Mesocricetus auratus Acadvl, Very long-chain specific acyl-CoA dehydrogenase mitochondrial

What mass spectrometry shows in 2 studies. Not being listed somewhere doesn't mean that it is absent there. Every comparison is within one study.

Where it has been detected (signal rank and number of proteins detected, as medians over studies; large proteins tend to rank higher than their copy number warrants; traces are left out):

* BHK-21 cells [#790 of 7000 (1 study)]
* inferior colliculus [#730 of 5000 (1 study)]

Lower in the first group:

* hamster BHK-21 fibroblast cells; 4 °C cold exposure vs 37 °C: 1.7x (n=4)